A0A1D5R185 (Ig-like domain-containing protein) in Macaca mulatta

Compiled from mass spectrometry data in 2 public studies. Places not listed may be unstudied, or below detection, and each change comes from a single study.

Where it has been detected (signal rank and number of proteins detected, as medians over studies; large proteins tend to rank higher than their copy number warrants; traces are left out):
seminal plasma — rank 1000 of 1600 (1 study)
femoral artery — rank 2100 of 3500 (1 study)
femoral vein — rank 2100 of 3300 (1 study)
aortic arch — rank 3300 of 4800 (1 study)
cecum — rank 4000 of 6500 (1 study)
adrenal gland — rank 4800 of 7100 (1 study)